== RPL10 – Large ribosomal subunit protein uL16 in Bos taurus ==

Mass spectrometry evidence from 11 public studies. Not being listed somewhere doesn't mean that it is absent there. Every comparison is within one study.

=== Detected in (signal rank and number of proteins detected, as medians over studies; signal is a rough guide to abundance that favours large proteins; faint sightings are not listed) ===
• myoblasts	no. 120 of 4800 (1 study)
• granulosa cells	no. 150 of 4100 (1 study)
• MDBK cells	no. 170 of 3100 (1 study)
• MDBK cells (Bos taurus with Caprine alphaherpesvirus 1)	no. 180 of 3100 (1 study)
• endometrial epithelial cells	no. 160 of 1700 (1 study)
• cumulus cells	no. 290 of 2100 (1 study)
• blastocyst	no. 440 of 2200 (2 studies, 340 to 530)
• rumen epithelium	no. 720 of 3000 (1 study)
• 8-12 cell embryo	no. 550 of 1600 (1 study)
• kidney	no. 1100 of 5200 (1 study)
• 4-6 cell embryo	no. 670 of 1600 (1 study)
• arcuate nucleus	no. 1900 of 4300 (1 study)

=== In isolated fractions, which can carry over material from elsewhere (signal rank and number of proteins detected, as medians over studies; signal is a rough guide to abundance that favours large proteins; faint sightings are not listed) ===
• rod outer segments, membranes	no. 770 of 2900 (1 study)

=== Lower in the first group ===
• conventional differentiation medium vs undifferentiated myoblasts in myoblast medium — primary bovine myoblast lines derived from skeletal muscle and expanded in culture — 1.4x (n=2)